Title: PA14_05220, Cystathionine beta-synthase in Pseudomonas aeruginosa

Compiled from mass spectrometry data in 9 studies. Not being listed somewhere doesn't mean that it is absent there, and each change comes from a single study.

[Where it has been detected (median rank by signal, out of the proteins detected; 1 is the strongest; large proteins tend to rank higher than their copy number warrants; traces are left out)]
cultured cells — rank 400 of 2500 (8 studies, middle half 270 to 540)
pellicle biofilm — rank 500 of 1800 (1 study)

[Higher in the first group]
10 h vs 1 h of growth, in Pseudomonas aeruginosa PA14 liquid cultures: 1.7-fold (n=4)